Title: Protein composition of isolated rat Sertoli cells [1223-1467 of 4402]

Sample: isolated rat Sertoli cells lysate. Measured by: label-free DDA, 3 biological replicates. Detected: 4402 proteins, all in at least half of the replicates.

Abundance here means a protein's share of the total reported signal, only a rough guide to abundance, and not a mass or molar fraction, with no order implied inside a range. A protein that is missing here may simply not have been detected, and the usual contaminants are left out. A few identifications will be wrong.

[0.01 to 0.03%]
A0A096XNM4, Cytochrome b
Acad8, Uncharacterized protein
Acot7, Cytosolic acyl coenzyme A thioester hydrolase
Acp2, Lysosomal acid phosphatase
Acsl3, Fatty acid CoA ligase Acsl3
Actn4, Alpha-actinin-4
Adnp, Activity-dependent neuroprotector homeobox protein
Agps, Alkyldihydroxyacetonephosphate synthase, peroxisomal
Aimp2, Aminoacyl tRNA synthase complex-interacting multifunctional protein 2
Aldoart2, Fructose-bisphosphate aldolase
Alg2, ALG2, alpha-1,3/1,6-mannosyltransferase
Anapc1, Anaphase promoting complex subunit 1 (Predicted)
Anpep, Aminopeptidase
Appl2, DCC-interacting protein 13-beta
Arhgap17, Rho GTPase-activating protein 17
Arl8a, ADP-ribosylation factor-like GTPase 8A
Atp5mf, ATP synthase F(0) complex subunit f, mitochondrial
Atp6v1c1, V-type proton ATPase subunit C 1
Atxn2l, Ataxin 2-like
Bag2, Bag2 protein
Blvra, Biliverdin reductase A
Capza1, F-actin-capping protein subunit alpha-1
Cdh3, Cadherin 3
Chmp1a, Charged multivesicular body protein 1A
Cnnm4, Metal transporter CNNM4
Col5a2, Collagen type V alpha 2 chain
Cops8, COP9 signalosome complex subunit 8
Cox7a2l, Cox7a2l protein
Cpd, Carboxypeptidase D
Crk, Adapter molecule crk
Crtap, Cartilage-associated protein
Ctnna2, Catenin alpha 2
Cyp51a1, Lanosterol 14-alpha demethylase
Dag1, Dystroglycan 1
Dcps, Decapping enzyme, scavenger
Dguok, Deoxyguanosine kinase
Dhps, Deoxyhypusine synthase
Dhx15, DEAH (Asp-Glu-Ala-His) box polypeptide 15 (Predicted), isoform CRA_b
Dnm3, Dynamin-3
Dpep3, Dipeptidase 3
Dpysl3, Dihydropyrimidinase-related protein 3
Dusp3, Dual-specificity phosphatase 3
Eea1, Early endosome antigen 1
Efhd2, EF-hand domain-containing protein D2
Eif2s3, Eukaryotic translation initiation factor 2 subunit 3, X-linked
Eif4a3, Eukaryotic initiation factor 4A-III
Eloc, Elongin-C
Emc2, ER membrane protein complex subunit 2
Enpp1, Ectonucleotide pyrophosphatase/phosphodiesterase family member 1
Eps15, Epidermal growth factor receptor pathway substrate 15
Ethe1, ETHE1, persulfide dioxygenase
Exoc1, Exocyst complex component 1
Faf2, FAS-associated factor 2
Fdps, Farnesyl pyrophosphate synthase
Fkbp1a, Peptidyl-prolyl cis-trans isomerase FKBP1A
Fkbp3, Peptidylprolyl isomerase
Fkbp8, Peptidyl-prolyl cis-trans isomerase FKBP8
Frrs1, Ferric-chelate reductase 1
Fubp1, Far upstream element-binding protein 1
Ghitm, Growth hormone-inducible transmembrane protein
Glipr2, GLI pathogenesis-related 2
Gsdmd, Gasdermin D
H1-6, Histone H1t
Hacl1, 2-hydroxyacyl-CoA lyase 1
Hnrnpf, Heterogeneous nuclear ribonucleoprotein F
Hspa14, Heat shock 70 kDa protein 14
Iah1, Hypertrophic agonist responsive protein B64, isoform CRA_b
Ilvbl, IlvB (Bacterial acetolactate synthase)-like (Predicted), isoform CRA_c
Ints6, Integrator complex subunit 6
Kdelc1, KDEL (Lys-Asp-Glu-Leu) containing 1, isoform CRA_a
Kif13b, Kinesin family member 13B
Lcp1, Lymphocyte cytosolic protein 1
Lrpap1, Alpha-2-macroglobulin receptor-associated protein
Lss, Terpene cyclase/mutase family member
Map1s, Microtubule-associated protein 1S
Mon2, MON2 homolog, regulator of endosome-to-Golgi-trafficking
Mov10, Mov10 RISC complex RNA helicase
Mta1, Metastasis-associated protein MTA1
Mtch1, Mitochondrial carrier 1
Ndufa10, NADH dehydrogenase [ubiquinone] 1 alpha subcomplex subunit 10, mitochondrial
Ndufb6, NADH dehydrogenase (Ubiquinone) 1 beta subcomplex, 6 (Predicted)
Ndufb9, NADH dehydrogenase (Ubiquinone) 1 beta subcomplex, 9
Opa1, Dynamin-like GTPase OPA1, mitochondrial
Parp9, Parp9 protein
Pfkl, ATP-dependent 6-phosphofructokinase, liver type
Pgghg, RCG48466, isoform CRA_a
Pi4ka, Phosphatidylinositol 4-kinase alpha
Pigt, Phosphatidylinositol glycan anchor biosynthesis, class T
Plin2, Perilipin
Plxdc2, Plexin domain containing 2
Plxna1, Plexin A1
Pold1, DNA polymerase
Pon2, Serum paraoxonase/arylesterase 2
Ppm1g, Protein phosphatase 1G
Ppme1, Protein phosphatase methylesterase 1
Ppp5c, Serine/threonine-protein phosphatase 5
Prep, Prolyl endopeptidase
Ptbp2, Polypyrimidine tract-binding protein 2
Ptk7, Protein tyrosine kinase 7
Ptms, Parathymosin
Pycr3, Pyrroline-5-carboxylate reductase 3
Rab12, Ras-related protein Rab-12
Rabep2, Rab GTPase-binding effector protein 2
Rad21, RAD21 cohesin complex component
Rae1, mRNA export factor
Rala, Ras-related protein Ral-A
Rbbp6, RB-binding protein 6, ubiquitin ligase
Rhoa, RhoA
Ropn1l, Rhophilin-associated tail protein 1-like
Rps3a, Small ribosomal subunit protein eS1
Rps4x, 40S ribosomal protein S4
Sardh, Sarcosine dehydrogenase, mitochondrial
Sars, Serine--tRNA ligase, cytoplasmic
Sart3, Squamous cell carcinoma antigen recognized by T-cells 3
Scamp2, Secretory carrier-associated membrane protein
Scfd2, Sec1 family domain-containing 2
Sec23ip, RCG40648, isoform CRA_b
Set, Protein SET
Sin3a, SIN3 transcription regulator family member A
Skp1, S-phase kinase-associated protein 1
Slc25a1, Tricarboxylate transport protein, mitochondrial
Slc25a13, Electrogenic aspartate/glutamate antiporter SLC25A13, mitochondrial
Slc35b2, D-serine modulator-1
Smad2, Mothers against decapentaplegic homolog 2
Src, Proto-oncogene tyrosine-protein kinase Src
Srsf2, Serine/arginine-rich splicing factor 2
Ssb, Lupus La protein homolog
Ssr1, Translocon-associated protein subunit alpha
Stk33, Serine/threonine kinase 33
Stxbp3, Syntaxin binding protein 3
Syngr2, Synaptogyrin-2
Syngr4, Synaptogyrin
Tdrd7, Tudor domain-containing protein 7
Tdrkh, RCG51933, isoform CRA_a
Tmed2, Transmembrane emp24 domain-containing protein 2
Tmed7, Transmembrane emp24 domain-containing protein 7
Tmem11, Transmembrane protein 11, mitochondrial
Tmx4, Thioredoxin domain containing 13
Tpm2, Similar to tropomyosin 1, embryonic fibroblast-rat, isoform CRA_c
Trappc4, RCG58353, isoform CRA_e
Ttc37, Tetratricopeptide repeat domain 37
Tuba8, Tubulin alpha-8 chain
Txn, Thioredoxin
Ubfd1, Similar to D7Wsu128e protein
Ublcp1, Ubiquitin-like domain-containing CTD phosphatase 1
Upf1, UPF1, RNA helicase and ATPase
Uqcrc1, Cytochrome b-c1 complex subunit 1, mitochondrial
Usp9y, Ubiquitin-specific peptidase 9, Y-linked
Vamp8, Vesicle-associated membrane protein 8
Vta1, Similar to RIKEN cDNA 1110059P08
Vti1b, Vesicle transport through interaction with t-SNAREs homolog 1B
Wbp2, WW domain binding protein 2, isoform CRA_b
Wdr35, WD repeat-containing protein 35

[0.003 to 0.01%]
Acbd3, Acyl-Coenzyme A binding domain containing 3
Adprh, ADP-ribosylhydrolase ARH1
Arfip1, ADP-ribosylation factor interacting protein 1, isoform CRA_b
Auh, Methylglutaconyl-CoA hydratase, mitochondrial
Camsap3, Calmodulin-regulated spectrin-associated protein family, member 3
Cars, Cysteinyl-tRNA synthetase
Cav1, Caveolin-1
Cdc42ep1, Cdc42 effector protein 1
Chdh, Choline dehydrogenase, mitochondrial
Clk2, Secretory carrier-associated membrane protein
Cnot9, CCR4-NOT transcription complex subunit 9
Cog5, Component of oligomeric golgi complex 5
Coq6, Ubiquinone biosynthesis monooxygenase COQ6, mitochondrial
Cpne3, Copine 3
Ctsb, Cathepsin B
Cyp20a1, Cytochrome P450 20A1
Dctn4, Dctn4 protein
Dnajb11, DnaJ homolog subfamily B member 11
Eif3i, Eukaryotic translation initiation factor 3 subunit I
Elac2, ElaC homolog 2 (E. coli)
Epdr1, Mammalian ependymin-related protein 1
Fam134a, Protein FAM134A
Fuk, Fucokinase
Gnai3, Guanine nucleotide-binding protein G(i) subunit alpha-3
Gnl1, Guanine nucleotide-binding protein-like 1
Gsr, Glutathione reductase
Hmgcs2, Hydroxymethylglutaryl-CoA synthase, mitochondrial
Hmox1, Heme oxygenase 1
Hnrnpd, Heterogeneous nuclear ribonucleoprotein D0
Idi1, Isopentenyl-diphosphate Delta-isomerase 1
Lbr, Delta(14)-sterol reductase LBR
Ldhal6b, L-lactate dehydrogenase
LOC103690005, RCG53953, isoform CRA_a
LOC314140, Ribose-phosphate pyrophosphokinase I -like
Lpcat3, Lysophospholipid acyltransferase 5
Lrrc47, Leucine-rich repeat-containing 47
Map2k1, Dual-specificity mitogen-activated protein kinase kinase 1
March5, Membrane-associated ring finger (C3HC4) 5
Mark2, Non-specific serine/threonine protein kinase
Mccc1, Methylcrotonoyl-CoA carboxylase subunit alpha, mitochondrial
Mcm6, DNA helicase
Mtx1, Metaxin 1
Mtx2, Metaxin 2
Myg1, MYG1 exonuclease
Mylk, Myosin light chain kinase
Naglu, N-acetyl-alpha-glucosaminidase
Nans, N-acetylneuraminate synthase
Nars, Asparaginyl-tRNA synthetase
Ndrg2, N-myc downstream regulated gene 2, isoform CRA_b
Nt5c3b, 7-methylguanosine phosphate-specific 5'-nucleotidase
Nt5dc3, 5'-nucleotidase domain-containing 3
Nucb2, Nucleobindin 2, isoform CRA_b
Nxf7, Nuclear RNA export factor 7
Ociad1, OCIA domain-containing protein 1
Ogt, O-linked N-acetylglucosamine (GlcNAc) transferase (UDP-N-acetylglucosamine:polypeptide-N-acetylglucosaminyl transferase), isoform CRA_a
P56571, ES1 protein homolog, mitochondrial
Pdha2, Pyruvate dehydrogenase E1 component subunit alpha, testis-specific form, mitochondrial
Pdlim3, PDZ and LIM domain 3, isoform CRA_a
Pfdn4, Prefoldin subunit 4
Pgm3, Pgm3 protein
Pkn2, Serine/threonine-protein kinase N2
Plod1, Procollagen-lysine, 2-oxoglutarate 5-dioxygenase 1
Pmpca, Mitochondrial-processing peptidase subunit alpha
Rab5a, Ras-related protein Rab-5A
Ralb, Ras-related protein Ral-B
Rbm14, RCG48334, isoform CRA_e
Reep5, Receptor expression-enhancing protein 5
Retsat, All-trans-13,14-dihydroretinol saturase, isoform CRA_b
RGD1562415, 40S ribosomal protein S26
Rif1, Replication timing regulatory factor 1
Rpl24, Large ribosomal subunit protein eL24
Rpl27, Large ribosomal subunit protein eL27
Rpsa, Small ribosomal subunit protein uS2
Rtcb, RNA-splicing ligase RtcB homolog
Sepsecs, O-phosphoseryl-tRNA(Sec) selenium transferase
Serpinb9
Skiv2l, Ski2-like RNA helicase
Snx18, Sorting nexin
Snx5, Sorting nexin-5
Sorbs1, Sorbin and SH3 domain-containing protein 1
Spert, Spermatid-associated protein
Srsf1, RCG34610, isoform CRA_c
Sumo1, Small ubiquitin-related modifier 1
Syne2, Uncharacterized protein
Tbc1d15, TBC1 domain family, member 15
Tcp11, T-complex protein 11 homolog
Tjp1, Tight junction protein ZO-1
Tpd52, Tumor protein D52
Trip6, LOC686323 protein
Ube2v2, Ubiquitin-conjugating enzyme E2 variant 2
Usmg5, Up-regulated during skeletal muscle growth protein 5
Wdr5, WD repeat-containing protein 5